Mesocricetus auratus Fam136a Protein FAM136A

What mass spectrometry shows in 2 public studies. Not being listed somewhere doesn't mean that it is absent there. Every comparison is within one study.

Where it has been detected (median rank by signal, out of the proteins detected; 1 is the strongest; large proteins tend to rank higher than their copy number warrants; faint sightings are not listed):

- inferior colliculus [no. 2200 of 5000 (1 study)]
- BHK-21 cells [no. 2700 of 7000 (1 study)]

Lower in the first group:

- 4 °C cold exposure vs 37 °C — hamster BHK-21 fibroblast cells — 1.4× (n=4)